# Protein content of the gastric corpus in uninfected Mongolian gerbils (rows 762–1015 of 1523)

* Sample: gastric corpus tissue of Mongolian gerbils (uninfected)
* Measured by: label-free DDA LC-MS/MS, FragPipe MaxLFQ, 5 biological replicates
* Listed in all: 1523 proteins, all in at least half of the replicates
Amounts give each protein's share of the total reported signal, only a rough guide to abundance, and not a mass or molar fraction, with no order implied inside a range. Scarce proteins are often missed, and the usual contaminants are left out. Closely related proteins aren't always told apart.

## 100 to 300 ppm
gene or accession	protein name
XP_021484313.1	kinesin-1 heavy chain-like
XP_021510758.1	39S ribosomal protein L17, mitochondrial

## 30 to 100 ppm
id	protein	organism
Arl8b	ADP-ribosylation factor-like protein 8B	Rattus norvegicus
COPS7A	COP9 signalosome complex subunit 7a	Pongo abelii
Edf1	Endothelial differentiation-related factor 1	Rattus norvegicus
Gltp	Glycolipid transfer protein	Mus musculus
Hnrnpf	Heterogeneous nuclear ribonucleoprotein F	Rattus norvegicus
NP_001028857.2	histone deacetylase complex subunit SAP18	
NP_001096727.1	sorting nexin-12	
NP_001099310.2	ras-related protein Rab-5C	
NP_001128221.1	dolichyl-diphosphooligosaccharide--protein glycosyltransferase subunit STT3A	
NP_001230980.1	guanine nucleotide-binding protein subunit alpha-11	
NP_001230981.1	guanine nucleotide-binding protein	
Otub1	Ubiquitin thioesterase OTUB1	Rattus norvegicus
Psma2	Proteasome subunit alpha type-2	Mus musculus
Psmc4	26S proteasome regulatory subunit 6B	Mus musculus
Rala	Ras-related protein Ral-A	Mus musculus
RBM39	RNA-binding protein 39	Pongo abelii
Rplp2	Large ribosomal subunit protein P2	Mus musculus
Ruvbl1	RuvB-like 1	Mus musculus
SNX6	Sorting nexin-6	Pongo abelii
Srp54	Signal recognition particle subunit SRP54	Mus musculus
Tmco1	Calcium load-activated calcium channel	Rattus norvegicus
ube2i	SUMO-conjugating enzyme UBC9	Xenopus tropicalis
XP_001159476.1	26S proteasome regulatory subunit 10B	
XP_003503689.1	heterogeneous nuclear ribonucleoprotein R isoform X2	
XP_005076004.1	26S proteasome non-ATPase regulatory subunit 3	
XP_020827757.1	calcium-binding protein 39	
XP_021481890.1	aspartyl aminopeptidase isoform X1	
XP_021481952.1	dihydropyrimidinase-related protein 3-like	
XP_021482434.1	microtubule-associated protein RP/EB family member 2	
XP_021482669.1	solute carrier family 26 member 9	
XP_021482843.1	phosphoglucomutase-1 isoform X2	
XP_021482884.1	tubulin beta-6 chain	
XP_021483355.1	hydroxysteroid dehydrogenase-like protein 2	
XP_021483364.1	serrate RNA effector molecule homolog isoform X1	
XP_021483662.1	trans-Golgi network integral membrane protein 2-like	
XP_021483680.1	septin-6 isoform X1	
XP_021483842.1	sulfotransferase family cytosolic 1B member 1	
XP_021483891.1	desmocollin-2	
XP_021483899.1	thioredoxin-related transmembrane protein 1	
XP_021484157.1	mucin-6-like, partial	
XP_021484268.1	magnesium transporter protein 1, partial	
XP_021484447.1	28S ribosomal protein S6, mitochondrial	
XP_021484872.1	alpha-1-antitrypsin	
XP_021484908.1	methylcrotonoyl-CoA carboxylase beta chain, mitochondrial, partial	
XP_021484979.1	MICOS complex subunit MIC27	
XP_021485177.1	heterogeneous nuclear ribonucleoprotein H2	
XP_021485423.1	plastin-3	
XP_021485695.1	high mobility group protein HMG-I/HMG-Y isoform X1	
XP_021486078.1	high mobility group protein B1	
XP_021486333.1	kinesin-1 heavy chain-like	
XP_021486339.1	kinesin-1 heavy chain-like, partial	
XP_021486414.1	unconventional myosin-XVIIIa, partial	
XP_021486606.1	pituitary tumor-transforming gene 1 protein-interacting protein	
XP_021486627.1	BUB3-interacting and	
XP_021486665.1	actin-binding LIM protein 1 isoform X3	
XP_021487207.1	UDP-glucose:glycoprotein glucosyltransferase 1	
XP_021487392.1	proteasome subunit alpha type-5	
XP_021487396.1	UPF0577 protein KIAA1324 homolog isoform X1	
XP_021487568.1	vesicle-fusing ATPase	
XP_021487596.1	glycylpeptide N-tetradecanoyltransferase 1	
XP_021487671.1	translocation protein SEC62	
XP_021487705.1	D-2-hydroxyglutarate dehydrogenase, mitochondrial isoform X1	
XP_021487752.1	NADH dehydrogenase [ubiquinone] 1 alpha subcomplex subunit 10, mitochondrial	
XP_021487875.1	glutaryl-CoA dehydrogenase, mitochondrial isoform X1	
XP_021488041.1	lysophosphatidic acid phosphatase type 6	
XP_021488199.1	alanine--tRNA ligase, cytoplasmic	
XP_021488203.1	ATP-dependent RNA helicase DDX19A isoform X1	
XP_021488286.1	bcl-2-like protein 13	
XP_021488324.1	beta-2-syntrophin	
XP_021488533.1	ATP-dependent RNA helicase A isoform X1	
XP_021488558.1	N-acetylneuraminate lyase	
XP_021488604.1	tubulin polymerization-promoting protein family member 3	
XP_021488938.1	tight junction protein ZO-1 isoform X1	
XP_021489117.1	mitochondrial carrier homolog 1 isoform X2	
XP_021489206.1	E3 ubiquitin-protein ligase NEDD4-like isoform X1	
XP_021489498.1	nucleosome assembly protein 1-like 4 isoform X1	
XP_021489609.1	aldehyde dehydrogenase family 16 member A1	
XP_021489939.1	phosphatidylinositol transfer protein alpha isoform isoform X1	
XP_021490330.1	protein disulfide-isomerase A5	
XP_021490726.1	plastin-2	
XP_021490757.1	glutaredoxin-3	
XP_021490902.1	protein kinase C delta type isoform X1	
XP_021491030.1	protein HID1	
XP_021491107.1	transmembrane protein 214	
XP_021491312.1	ATP-binding cassette sub-family E member 1	
XP_021491398.1	sorting nexin-9	
XP_021491419.1	cytoplasmic dynein 1 light intermediate chain 1	
XP_021491523.1	major vault protein	
XP_021491679.1	eukaryotic translation initiation factor 5B isoform X1	
XP_021491746.1	ferritin heavy chain	
XP_021491874.1	TAR DNA-binding protein 43	
XP_021491995.1	junctophilin-2	
XP_021492351.1	ladinin-1	
XP_021492436.1	eukaryotic translation initiation factor 3 subunit D	
XP_021492474.1	sorting nexin-5 isoform X2	
XP_021492762.1	dnaJ homolog subfamily C member 3	
XP_021492851.1	28S ribosomal protein S34, mitochondrial	
XP_021493011.1	PDZ and LIM domain protein 4 isoform X1	
XP_021493105.1	fatty acid synthase	
XP_021493113.1		
XP_021493460.1	farnesyl pyrophosphate synthase isoform X1	
XP_021493794.1	6-phosphogluconolactonase isoform X2	
XP_021494164.1	splicing factor 1 isoform X3	
XP_021494445.1	neural Wiskott-Aldrich syndrome protein	
XP_021494467.1	histone H1x	
XP_021494686.1	DNA-(apurinic or apyrimidinic site) lyase	
XP_021494898.1	Golgi reassembly-stacking protein 2	
XP_021495041.1	synaptosomal-associated protein 23 isoform X1	
XP_021495592.1	proline synthase co-transcribed bacterial homolog protein	
XP_021495671.1	uncharacterized protein C6orf132 homolog	
XP_021495812.1	specifically androgen-regulated gene protein isoform X1	
XP_021496018.1	NAD(P) transhydrogenase, mitochondrial-like	
XP_021496057.1	nodal modulator 1	
XP_021496187.1	acetyl-coenzyme A synthetase, cytoplasmic isoform X1	
XP_021496287.1	UDP-N-acetylhexosamine pyrophosphorylase isoform X1	
XP_021496502.1	protein kinase C and casein kinase substrate in neurons protein 3 isoform X1	
XP_021497169.1	acidic leucine-rich nuclear phosphoprotein 32 family member B isoform X1	
XP_021497607.1	NADH dehydrogenase [ubiquinone] iron-sulfur protein 7, mitochondrial isoform X1	
XP_021498254.1	tryptophan--tRNA ligase, cytoplasmic	
XP_021498485.1	protein SGT1 homolog isoform X1	
XP_021498573.1	thioredoxin-related transmembrane protein 2	
XP_021498626.1	annexin A7 isoform X1	
XP_021498807.1	epsin-3 isoform X1	
XP_021498813.1	ADP-ribosylation factor	
XP_021498843.1	NADH-cytochrome b5 reductase 3	
XP_021498881.1	polypeptide N-acetylgalactosaminyltransferase 4	
XP_021498882.1	plasma membrane calcium-transporting ATPase 1 isoform X1	
XP_021499261.1	methylglutaconyl-CoA hydratase, mitochondrial isoform X2	
XP_021499448.1	interleukin enhancer-binding factor 3 isoform X1	
XP_021499614.1	galectin-4	
XP_021499640.1	28S ribosomal protein S12, mitochondrial	
XP_021499719.1	phosphatidylinositol-binding clathrin assembly protein isoform X1	
XP_021499900.1	sorting nexin-1	
XP_021500024.1	DNA topoisomerase 1	
XP_021500361.1	serine/threonine-protein kinase 24 isoform X1	
XP_021500518.1	ras-related protein Rab-21	
XP_021500657.1	phosphomannomutase 2	
XP_021500776.1	nucleolar protein 56	
XP_021500799.1	serine/threonine-protein kinase PAK 2	
XP_021500807.1	disks large homolog 1 isoform X2	
XP_021500834.1	NADH dehydrogenase [ubiquinone] flavoprotein 3, mitochondrial	
XP_021501442.1	protein transport protein Sec23A	
XP_021501785.1	heterogeneous nuclear ribonucleoprotein D0 isoform X1	
XP_021501855.1	single Ig IL-1-related receptor isoform X1	
XP_021501889.1	ribonuclease inhibitor isoform X1	
XP_021502251.1	thyroid hormone receptor-associated protein 3 isoform X1	
XP_021502337.1	general transcription factor II-I isoform X1	
XP_021502351.1	elastin isoform X1	
XP_021502856.1	protein cordon-bleu isoform X1	
XP_021503187.1	supervillin isoform X8	
XP_021503218.1	eukaryotic translation initiation factor 3 subunit B	
XP_021503253.1	lysine--tRNA ligase isoform X2	
XP_021503299.1	asparagine synthetase [glutamine-hydrolyzing] isoform X1	
XP_021503302.1	eukaryotic translation initiation factor 2A	
XP_021503634.1	aldehyde dehydrogenase X, mitochondrial	
XP_021503691.1	villin-like protein isoform X1	
XP_021503900.1	transcriptional activator protein Pur-beta	
XP_021504201.1	neural cell adhesion molecule 1	
XP_021504313.1		
XP_021504378.1	cytochrome c oxidase subunit 7A-related protein, mitochondrial	
XP_021504449.1	cytosolic non-specific dipeptidase	
XP_021504645.1	brain-specific angiogenesis inhibitor 1-associated protein 2-like protein 1	
XP_021504683.1	protein CASC4 isoform X1	
XP_021505009.1	NADPH--cytochrome P450 reductase	
XP_021505016.1	heat shock protein beta-1	
XP_021505046.1	threonine--tRNA ligase, cytoplasmic	
XP_021505571.1	lysosome membrane protein 2	
XP_021505909.1	serine/threonine-protein phosphatase 2A activator isoform X1	
XP_021506135.1	GMP reductase 1	
XP_021506276.1	up-regulated during skeletal muscle growth protein 5	
XP_021506408.1	leucine--tRNA ligase, cytoplasmic isoform X1	
XP_021506438.1	long-chain-fatty-acid--CoA ligase 1 isoform X1	
XP_021507041.1	glycerol-3-phosphate dehydrogenase, mitochondrial	
XP_021507239.1	bifunctional purine biosynthesis protein PURH	
XP_021507384.1	histidine--tRNA ligase, cytoplasmic	
XP_021507440.1	aminoacyl tRNA synthase complex-interacting multifunctional protein 2	
XP_021507532.1	4F2 cell-surface antigen heavy chain	
XP_021507709.1	nuclear mitotic apparatus protein 1	
XP_021507864.1	gamma-adducin isoform X1	
XP_021508078.1	vacuolar protein sorting-associated protein 4B	
XP_021508128.1	eukaryotic translation initiation factor 3 subunit	
XP_021508229.1	transmembrane emp24 domain-containing protein 7	
XP_021508370.1	unconventional myosin-XVIIIa-like isoform X1	
XP_021508623.1	lipopolysaccharide-responsive and beige-like anchor protein isoform X1	
XP_021508848.1	maleylacetoacetate isomerase isoform X1	
XP_021509151.1	argininosuccinate synthase	
XP_021509282.1	peptidyl-prolyl cis-trans isomerase D	
XP_021509376.1	syntaxin-7	
XP_021509442.1	sushi domain-containing protein 2 isoform X1	
XP_021509457.1	F-actin-capping protein subunit alpha-2	
XP_021509650.1	glyoxylate reductase/hydroxypyruvate reductase isoform X1	
XP_021509765.1	eukaryotic peptide chain release factor	
XP_021509924.1	secretory carrier-associated membrane protein 1	
XP_021509954.1	heterogeneous nuclear ribonucleoprotein A0	
XP_021510005.1	UTP--glucose-1-phosphate uridylyltransferase isoform X1	
XP_021510392.1	dynactin subunit 1-like isoform X5	
XP_021510473.1	proliferation-associated protein 2G4	
XP_021510600.1	poly	
XP_021510821.1	mitochondrial antiviral-signaling protein	
XP_021511107.1	SEC23-interacting protein	
XP_021511494.1	ATP-dependent 6-phosphofructokinase, muscle type	
XP_021511552.1	spliceosome RNA helicase DDX39B	
XP_021511688.1	sarcolemmal membrane-associated protein isoform X1	
XP_021512011.1	protein DJ-1 isoform X1	
XP_021512042.1	translocon-associated protein subunit delta isoform X1	
XP_021512128.1	aflatoxin B1 aldehyde reductase member 2	
XP_021512176.1	N-acylneuraminate cytidylyltransferase	
XP_021512397.1	LIM and senescent cell antigen-like-containing domain protein 1 isoform X4	
XP_021512431.1	antithrombin-III	
XP_021512748.1	ATP-dependent 6-phosphofructokinase, platelet type isoform X1	
XP_021512801.1	argininosuccinate lyase	
XP_021512891.1	peptidyl-prolyl cis-trans isomerase FKBP3	
XP_021512892.1	T-complex protein 1 subunit zeta	
XP_021512947.1	cytosol aminopeptidase	
XP_021513038.1	myb-binding protein 1A	
XP_021513092.1	proteasome subunit beta type-1	
XP_021513136.1	nck-associated protein 1 isoform X1	
XP_021513183.1	NADH dehydrogenase [ubiquinone] 1 alpha subcomplex assembly factor 4	
XP_021513239.1	elongation factor Ts, mitochondrial	
XP_021513519.1	methionine--tRNA ligase, cytoplasmic isoform X1	
XP_021513702.1	endophilin-B1 isoform X1	
XP_021514417.1	plakophilin-2 isoform X1	
XP_021514479.1	alpha-aminoadipic semialdehyde dehydrogenase	
XP_021514945.1	glucose-6-phosphate 1-dehydrogenase	
XP_021514966.1		
XP_021515433.1	atypical kinase COQ8A, mitochondrial	
XP_021515984.1	integrin alpha-6	
XP_021516098.1	torsin-1A-interacting protein 1 isoform X1	
XP_021516379.1	monoacylglycerol lipase ABHD12-like	
XP_021516380.1	glycogen phosphorylase, brain form	
XP_021516415.1	peptidyl-prolyl cis-trans isomerase FKBP4-like	
XP_021516418.1	pregnancy zone protein-like	
XP_021516762.1	enoyl-CoA hydratase domain-containing protein 2, mitochondrial isoform X1	
XP_021517027.1	single-stranded DNA-binding protein, mitochondrial	
XP_021517775.1	gastric intrinsic factor	
XP_021517875.1	short/branched chain specific acyl-CoA dehydrogenase, mitochondrial-like	
XP_021517987.1	unconventional myosin-VI	
XP_021518169.1	isobutyryl-CoA dehydrogenase, mitochondrial isoform X1	
XP_021518307.1	omega-amidase NIT2-like	
XP_021518308.1	mitochondrial import receptor subunit TOM70	
XP_021518319.1	dystroglycan	
XP_021518326.1	membrane-associated progesterone receptor component 1	
XP_021518797.1	oxysterol-binding protein 1	
XP_021518856.1	NADH dehydrogenase [ubiquinone] iron-sulfur protein 4, mitochondrial-like	
XP_021518875.1	calcium/calmodulin-dependent protein kinase type II subunit delta isoform X1	
XP_021519060.1	hornerin-like isoform X1	
XP_021519137.1	translocating chain-associated membrane protein 1	
XP_021519770.1	dolichyl-diphosphooligosaccharide--protein glycosyltransferase subunit 2 isoform X1	
XP_021520024.1	dynamin-like 120 kDa protein, mitochondrial	
XP_021520029.1	actin-related protein 2/3 complex subunit 2	
XP_021520073.1	dihydropteridine reductase	
XP_021520217.1	1,4-alpha-glucan-branching enzyme-like, partial	